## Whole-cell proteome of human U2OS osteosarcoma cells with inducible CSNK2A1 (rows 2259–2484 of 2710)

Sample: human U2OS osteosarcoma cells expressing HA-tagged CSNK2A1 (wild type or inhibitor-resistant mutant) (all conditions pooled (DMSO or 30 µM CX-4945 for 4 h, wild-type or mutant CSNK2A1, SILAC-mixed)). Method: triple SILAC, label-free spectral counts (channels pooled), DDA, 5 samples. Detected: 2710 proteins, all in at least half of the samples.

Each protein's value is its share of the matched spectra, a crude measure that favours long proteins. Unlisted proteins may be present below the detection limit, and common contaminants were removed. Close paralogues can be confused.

| rank | gene | protein | amount (ppm) |
| --- | --- | --- | --- |
| 2259 | ERI1 | 3'-5' exoribonuclease 1 | 42 |
| 2260 | PPP2R5C | Serine/threonine-protein phosphatase 2A 56 kDa regulatory subunit gamma isoform | 42 |
| 2261 | ALDH3A2 | Aldehyde dehydrogenase family 3 member A2 | 42 |
| 2262 | NUBP1 | Cytosolic Fe-S cluster assembly factor NUBP1 | 42 |
| 2263 | HTRA2 | Serine protease HTRA2, mitochondrial | 42 |
| 2264 | PLOD3 | Multifunctional procollagen lysine hydroxylase and glycosyltransferase LH3 | 42 |
| 2265 | SLC25A22 | Mitochondrial glutamate carrier 1 | 42 |
| 2266 | GNE | Bifunctional UDP-N-acetylglucosamine 2-epimerase/N-acetylmannosamine kinase | 42 |
| 2267 | LGALS3BP | Galectin-3-binding protein | 42 |
| 2268 | SLC35A4 | SLC35A4 upstream open reading frame protein | 41 |
| 2269 | TBC1D15 | TBC1 domain family member 15 | 41 |
| 2270 | TBL2 | Transducin beta-like protein 2 | 41 |
| 2271 | NSA2 | Ribosome biogenesis protein NSA2 homolog | 41 |
| 2272 | P3H4 | Endoplasmic reticulum protein SC65 | 41 |
| 2273 | ROCK2 | Rho-associated protein kinase 2 | 41 |
| 2274 | DYNLL1 | Dynein light chain 1, cytoplasmic | 41 |
| 2275 | TPRKB | EKC/KEOPS complex subunit TPRKB | 41 |
| 2276 | WRAP53 | Telomerase Cajal body protein 1 | 41 |
| 2277 | ORC3 | Origin recognition complex subunit 3 | 41 |
| 2278 | PUS1 | Pseudouridylate synthase 1 homolog | 41 |
| 2279 | NDUFA12 | NADH dehydrogenase [ubiquinone] 1 alpha subcomplex subunit 12 | 41 |
| 2280 | WDR82 | WD repeat-containing protein 82 | 41 |
| 2281 | SHMT1 | Serine hydroxymethyltransferase, cytosolic | 41 |
| 2282 | WDR6 | tRNA (34-2'-O)-methyltransferase regulator WDR6 | 41 |
| 2283 | CDC16 | Cell division cycle protein 16 homolog | 41 |
| 2284 | NKRF | NF-kappa-B-repressing factor | 41 |
| 2285 | TM9SF2 | Transmembrane 9 superfamily member 2 | 41 |
| 2286 | ELP3 | Elongator complex protein 3 | 41 |
| 2287 | LPIN1 | Phosphatidate phosphatase LPIN1 | 41 |
| 2288 | COMMD3 | COMM domain-containing protein 3 | 41 |
| 2289 | MRPL14 | Large ribosomal subunit protein uL14m | 41 |
| 2290 | PDCD10 | Programmed cell death protein 10 | 41 |
| 2291 | RBM28 | RNA-binding protein 28 | 41 |
| 2292 | TNPO2 | Transportin-2 | 41 |
| 2293 | RRAS | Ras-related protein R-Ras | 41 |
| 2294 | CTCF | Transcriptional repressor CTCF | 41 |
| 2295 | EXOSC6 | Exosome complex component MTR3 | 41 |
| 2296 | CDS2 | Phosphatidate cytidylyltransferase 2 | 41 |
| 2297 | LRWD1 | Leucine-rich repeat and WD repeat-containing protein 1 | 41 |
| 2298 | CTSC | Dipeptidyl peptidase 1 | 40 |
| 2299 | ARPC1A | Actin-related protein 2/3 complex subunit 1A | 40 |
| 2300 | GTF2E1 | General transcription factor IIE subunit 1 | 40 |
| 2301 | SEC61A1 | Protein transport protein Sec61 subunit alpha isoform 1 | 40 |
| 2302 | UBE3A | Ubiquitin-protein ligase E3A | 40 |
| 2303 | ERGIC2 | Endoplasmic reticulum-Golgi intermediate compartment protein 2 | 40 |
| 2304 | C1orf174 | UPF0688 protein C1orf174 | 40 |
| 2305 | CUL5 | Cullin-5 | 40 |
| 2306 | VPS45 | Vacuolar protein sorting-associated protein 45 | 40 |
| 2307 | SCARB2 | Lysosome membrane protein 2 | 40 |
| 2308 | TXNDC9 | Thioredoxin domain-containing protein 9 | 40 |
| 2309 | DHX8 | ATP-dependent RNA helicase DHX8 | 40 |
| 2310 | ANKRD17 | Ankyrin repeat domain-containing protein 17 | 40 |
| 2311 | INTS9 | Integrator complex subunit 9 | 40 |
| 2312 | SLC38A2 | Sodium-coupled neutral amino acid symporter 2 | 40 |
| 2313 | CLASP1 | CLIP-associating protein 1 | 40 |
| 2314 | NECTIN2 | Nectin-2 | 40 |
| 2315 | PARP4 | Protein mono-ADP-ribosyltransferase PARP4 | 40 |
| 2316 | EXOSC9 | Exosome complex component RRP45 | 40 |
| 2317 | GINS4 | DNA replication complex GINS protein SLD5 | 40 |
| 2318 | DCTN3 | Dynactin subunit 3 | 40 |
| 2319 | PPIG | Peptidyl-prolyl cis-trans isomerase G | 40 |
| 2320 | MPC2 | Mitochondrial pyruvate carrier 2 | 40 |
| 2321 | AGK | Acylglycerol kinase, mitochondrial | 40 |
| 2322 | EXOSC4 | Exosome complex component RRP41 | 40 |
| 2323 | NIT1 | Deaminated glutathione amidase | 40 |
| 2324 | PIK3C2A | Phosphatidylinositol 4-phosphate 3-kinase C2 domain-containing subunit alpha | 40 |
| 2325 | DERA | Deoxyribose-phosphate aldolase | 40 |
| 2326 | NUDCD2 | NudC domain-containing protein 2 | 40 |
| 2327 | TFCP2 | Alpha-globin transcription factor CP2 | 40 |
| 2328 | GGA1 | ADP-ribosylation factor-binding protein GGA1 | 40 |
| 2329 | IFT25 | Intraflagellar transport protein 25 homolog | 40 |
| 2330 | WNK4/WNK1/WNK2 | Serine/threonine-protein kinase WNK4 | 40 |
| 2331 | CDCA5 | Sororin | 40 |
| 2332 | PMM2 | Phosphomannomutase 2 | 40 |
| 2333 | SCCPDH | Saccharopine dehydrogenase-like oxidoreductase | 40 |
| 2334 | DNAJC8 | DnaJ homolog subfamily C member 8 | 40 |
| 2335 | DHX40 | Probable ATP-dependent RNA helicase DHX40 | 40 |
| 2336 | PCID2 | PCI domain-containing protein 2 | 40 |
| 2337 | PRKAG1 | 5'-AMP-activated protein kinase subunit gamma-1 | 40 |
| 2338 | DUSP3 | Dual specificity protein phosphatase 3 | 40 |
| 2339 | CCDC9B | Coiled-coil domain-containing protein 9B | 40 |
| 2340 | SKIC8 | Superkiller complex protein 8 | 40 |
| 2341 | STXBP1 | Syntaxin-binding protein 1 | 40 |
| 2342 | RPA2 | Replication protein A 32 kDa subunit | 40 |
| 2343 | HNRNPLL | Heterogeneous nuclear ribonucleoprotein L-like | 40 |
| 2344 | CDK7 | Cyclin-dependent kinase 7 | 40 |
| 2345 | PLRG1 | Pleiotropic regulator 1 | 39 |
| 2346 | DUSP12 | Dual specificity protein phosphatase 12 | 39 |
| 2347 | POLR1E | DNA-directed RNA polymerase I subunit RPA49 | 39 |
| 2348 | PRR11 | Proline-rich protein 11 | 39 |
| 2349 | ALDH16A1 | Aldehyde dehydrogenase family 16 member A1 | 39 |
| 2350 | LIMS1/LIMS2 | LIM and senescent cell antigen-like-containing domain protein 1 | 39 |
| 2351 | ITGA5 | Integrin alpha-5 | 39 |
| 2352 | DCAF13 | DDB1- and CUL4-associated factor 13 | 39 |
| 2353 | TERF2 | Telomeric repeat-binding factor 2 | 35 |
| 2354 | SARS2 | Serine--tRNA ligase, mitochondrial | 35 |
| 2355 | QSOX2 | Sulfhydryl oxidase 2 | 35 |
| 2356 | STK25/STK26/STK24 | Serine/threonine-protein kinase 25 | 35 |
| 2357 | SNX18 | Sorting nexin-18 | 35 |
| 2358 | PURB | Transcriptional regulator protein Pur-beta | 35 |
| 2359 | LUZP1 | Leucine zipper protein 1 | 35 |
| 2360 | LCP1 | Plastin-2 | 35 |
| 2361 | SNRPB2 | U2 small nuclear ribonucleoprotein B'' | 34 |
| 2362 | ELMO2 | Engulfment and cell motility protein 2 | 34 |
| 2363 | GLB1 | Beta-galactosidase | 34 |
| 2364 | CDKN2AIP | CDKN2A-interacting protein | 34 |
| 2365 | MPG | DNA-3-methyladenine glycosylase | 34 |
| 2366 | CCZ1B/CCZ1 | Vacuolar fusion protein CCZ1 homolog B | 34 |
| 2367 | TRIM47 | E3 ubiquitin-protein ligase TRIM47 | 34 |
| 2368 | TERF2IP | Telomeric repeat-binding factor 2-interacting protein 1 | 34 |
| 2369 | MAP1S | Microtubule-associated protein 1S | 34 |
| 2370 | TBC1D5 | TBC1 domain family member 5 | 34 |
| 2371 | FLAD1 | FAD synthase | 34 |
| 2372 | NAA50 | N-alpha-acetyltransferase 50 | 34 |
| 2373 | TACO1 | Translational activator of cytochrome c oxidase 1 | 34 |
| 2374 | ADNP | Activity-dependent neuroprotector homeobox protein | 34 |
| 2375 | NAPG | Gamma-soluble NSF attachment protein | 34 |
| 2376 | GTPBP1 | GTP-binding protein 1 | 34 |
| 2377 | NCAPH | Condensin complex subunit 2 | 34 |
| 2378 | SORBS3 | Vinexin | 34 |
| 2379 | UNC45A | Protein unc-45 homolog A | 33 |
| 2380 | GTF2I | General transcription factor II-I | 33 |
| 2381 | CPSF2 | Cleavage and polyadenylation specificity factor subunit 2 | 33 |
| 2382 | ERCC6L | DNA excision repair protein ERCC-6-like | 33 |
| 2383 | TTC27 | Tetratricopeptide repeat protein 27 | 33 |
| 2384 | LARP7 | La-related protein 7 | 33 |
| 2385 | MBNL2/MBNL1/MBNL3 | Muscleblind-like protein 2 | 33 |
| 2386 | UBE2G2 | Ubiquitin-conjugating enzyme E2 G2 | 33 |
| 2387 | NUF2 | Kinetochore protein Nuf2 | 33 |
| 2388 | RIN1 | Ras and Rab interactor 1 | 33 |
| 2389 | SCAF4/SCAF8 | SR-related and CTD-associated factor 4 | 33 |
| 2390 | TTC4 | Tetratricopeptide repeat protein 4 | 33 |
| 2391 | NDUFA10 | NADH dehydrogenase [ubiquinone] 1 alpha subcomplex subunit 10, mitochondrial | 33 |
| 2392 | RCN2 | Reticulocalbin-2 | 33 |
| 2393 | ZNF316 | Zinc finger protein 316 | 33 |
| 2394 | VPS18 | Vacuolar protein sorting-associated protein 18 homolog | 33 |
| 2395 | CHERP | Calcium homeostasis endoplasmic reticulum protein | 33 |
| 2396 | MSI2 | RNA-binding protein Musashi homolog 2 | 33 |
| 2397 | ADD3 | Gamma-adducin | 33 |
| 2398 | DBT | Lipoamide acyltransferase component of branched-chain alpha-keto acid dehydrogenase complex, mitochondrial | 33 |
| 2399 | GTF3C5 | General transcription factor 3C polypeptide 5 | 33 |
| 2400 | WAPL | Wings apart-like protein homolog | 33 |
| 2401 | TM9SF4 | Transmembrane 9 superfamily member 4 | 33 |
| 2402 | SH3GLB1 | Endophilin-B1 | 33 |
| 2403 | HOOK3 | Protein Hook homolog 3 | 33 |
| 2404 | NUDT2 | Bis(5'-nucleosyl)-tetraphosphatase [asymmetrical] | 33 |
| 2405 | MRPL46 | Large ribosomal subunit protein mL46 | 33 |
| 2406 | PRCP | Lysosomal Pro-X carboxypeptidase | 33 |
| 2407 | ASH2L | Set1/Ash2 histone methyltransferase complex subunit ASH2 | 33 |
| 2408 | FKBP2 | Peptidyl-prolyl cis-trans isomerase FKBP2 | 33 |
| 2409 | MCCC1 | Methylcrotonoyl-CoA carboxylase subunit alpha, mitochondrial | 33 |
| 2410 | PDCD4 | Programmed cell death protein 4 | 33 |
| 2411 | MVK | Mevalonate kinase | 33 |
| 2412 | PACSIN3 | Protein kinase C and casein kinase substrate in neurons protein 3 | 33 |
| 2413 | ZMYM3 | Zinc finger MYM-type protein 3 | 33 |
| 2414 | MTX2 | Metaxin-2 | 33 |
| 2415 | PPFIBP1 | Liprin-beta-1 | 33 |
| 2416 | CSTB | Cystatin-B | 33 |
| 2417 | RMDN3 | Regulator of microtubule dynamics protein 3 | 33 |
| 2418 | C11orf54 | Ester hydrolase C11orf54 | 33 |
| 2419 | HEXIM1 | Protein HEXIM1 | 32 |
| 2420 | KDM1A | Lysine-specific histone demethylase 1A | 32 |
| 2421 | POP1 | Ribonucleases P/MRP protein subunit POP1 | 32 |
| 2422 | PSME4 | Proteasome activator complex subunit 4 | 32 |
| 2423 | DHX33 | ATP-dependent RNA helicase DHX33 | 32 |
| 2424 | LANCL1 | Glutathione S-transferase LANCL1 | 32 |
| 2425 | UTP3 | Something about silencing protein 10 | 32 |
| 2426 | MRPS17 | Small ribosomal subunit protein uS17m | 32 |
| 2427 | ARHGDIB | Rho GDP-dissociation inhibitor 2 | 32 |
| 2428 | COMMD2 | COMM domain-containing protein 2 | 32 |
| 2429 | ATG7 | Ubiquitin-like modifier-activating enzyme ATG7 | 32 |
| 2430 | GTF3C2 | General transcription factor 3C polypeptide 2 | 32 |
| 2431 | COX20 | Cytochrome c oxidase assembly protein COX20, mitochondrial | 32 |
| 2432 | ATN1 | Atrophin-1 | 32 |
| 2433 | DNAH5 | Dynein axonemal heavy chain 5 | 32 |
| 2434 | CARHSP1 | Calcium-regulated heat-stable protein 1 | 32 |
| 2435 | HERC4 | Probable E3 ubiquitin-protein ligase HERC4 | 32 |
| 2436 | LPCAT3 | Lysophospholipid acyltransferase 5 | 32 |
| 2437 | INTS3 | Integrator complex subunit 3 | 32 |
| 2438 | PHF6 | PHD finger protein 6 | 32 |
| 2439 | NLE1 | Notchless protein homolog 1 | 32 |
| 2440 | SNX27 | Sorting nexin-27 | 32 |
| 2441 | RAB3B | Ras-related protein Rab-3B | 32 |
| 2442 | TOE1 | Target of EGR1 protein 1 | 32 |
| 2443 | GEMIN4 | Gem-associated protein 4 | 32 |
| 2444 | PDAP1 | 28 kDa heat- and acid-stable phosphoprotein | 32 |
| 2445 | PLOD2 | Procollagen-lysine,2-oxoglutarate 5-dioxygenase 2 | 32 |
| 2446 | BIN1 | Myc box-dependent-interacting protein 1 | 32 |
| 2447 | NOB1 | RNA-binding protein NOB1 | 32 |
| 2448 | TRIM21 | E3 ubiquitin-protein ligase TRIM21 | 32 |
| 2449 | PPP6R3 | Serine/threonine-protein phosphatase 6 regulatory subunit 3 | 32 |
| 2450 | PLK1 | Serine/threonine-protein kinase PLK1 | 32 |
| 2451 | EMC4 | ER membrane protein complex subunit 4 | 31 |
| 2452 | OSBPL8 | Oxysterol-binding protein-related protein 8 | 31 |
| 2453 | GET4 | Golgi to ER traffic protein 4 homolog | 31 |
| 2454 | FBXO22 | F-box only protein 22 | 31 |
| 2455 | DDRGK1 | DDRGK domain-containing protein 1 | 27 |
| 2456 | CFAP20 | Cilia- and flagella-associated protein 20 | 26 |
| 2457 | LRP1 | Prolow-density lipoprotein receptor-related protein 1 | 26 |
| 2458 | GNAI1 | Guanine nucleotide-binding protein G(i) subunit alpha-1 | 26 |
| 2459 | OVCA2 | Esterase OVCA2 | 26 |
| 2460 | CHCHD3 | MICOS complex subunit MIC19 | 26 |
| 2461 | BLM | RecQ-like DNA helicase BLM | 26 |
| 2462 | STX4 | Syntaxin-4 | 26 |
| 2463 | DNAJC10 | DnaJ homolog subfamily C member 10 | 26 |
| 2464 | APIP | Methylthioribulose-1-phosphate dehydratase | 26 |
| 2465 | PDCD2L | Programmed cell death protein 2-like | 26 |
| 2466 | ERCC4 | DNA repair endonuclease XPF | 26 |
| 2467 | MRPS23 | Small ribosomal subunit protein mS23 | 26 |
| 2468 | DNMBP | Dynamin-binding protein | 26 |
| 2469 | UFL1 | E3 UFM1-protein ligase 1 | 26 |
| 2470 | RNF113A | E3 ubiquitin-protein ligase RNF113A | 26 |
| 2471 | WWP2 | NEDD4-like E3 ubiquitin-protein ligase WWP2 | 26 |
| 2472 | SMARCA1 | SWI/SNF-related matrix-associated actin-dependent regulator of chromatin subfamily A member 1 | 26 |
| 2473 | UBR7 | Putative E3 ubiquitin-protein ligase UBR7 | 26 |
| 2474 | STX12 | Syntaxin-12 | 26 |
| 2475 | GOLGA3 | Golgin subfamily A member 3 | 26 |
| 2476 | MAP3K7 | Mitogen-activated protein kinase kinase kinase 7 | 26 |
| 2477 | GTSE1 | G2 and S phase-expressed protein 1 | 26 |
| 2478 | PCBD1 | Pterin-4-alpha-carbinolamine dehydratase | 26 |
| 2479 | PARP2 | Poly [ADP-ribose] polymerase 2 | 26 |
| 2480 | KIF20A | Kinesin-like protein KIF20A | 26 |
| 2481 | PRKCD | Protein kinase C delta type | 26 |
| 2482 | CACUL1 | CDK2-associated and cullin domain-containing protein 1 | 26 |
| 2483 | GPX4 | Phospholipid hydroperoxide glutathione peroxidase GPX4 | 26 |
| 2484 | RMND1 | Required for meiotic nuclear division protein 1 homolog | 26 |